Title: LOC711440 (NADP-dependent oxidoreductase domain-containing protein), Macaca mulatta

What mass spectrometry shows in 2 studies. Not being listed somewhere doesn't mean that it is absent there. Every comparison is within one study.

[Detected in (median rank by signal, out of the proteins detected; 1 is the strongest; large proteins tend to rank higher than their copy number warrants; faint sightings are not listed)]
entorhinal cortex; no. 170 of 1300 (1 study)
primary visual cortex; no. 200 of 1200 (1 study)
liver; no. 530 of 4900 (1 study)
dorsolateral prefrontal cortex; no. 300 of 1100 (1 study)
kidney; no. 710 of 5900 (1 study)
ileocecum; no. 2300 of 5300 (1 study)
adrenal gland; no. 3400 of 7100 (1 study)
thyroid gland; no. 2900 of 5000 (1 study)